## Macaca fascicularis NCDN (Neurochondrin)

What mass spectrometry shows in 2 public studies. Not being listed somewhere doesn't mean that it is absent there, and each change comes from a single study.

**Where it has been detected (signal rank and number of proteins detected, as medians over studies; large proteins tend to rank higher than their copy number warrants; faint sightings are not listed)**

• cerebral cortex — no. 250 of 5300 (1 study)
• spinal cord — no. 390 of 5200 (1 study)

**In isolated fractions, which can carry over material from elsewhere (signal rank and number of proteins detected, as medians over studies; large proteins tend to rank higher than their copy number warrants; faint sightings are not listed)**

• cerebral cortex, synaptosomes — no. 500 of 7900 (1 study)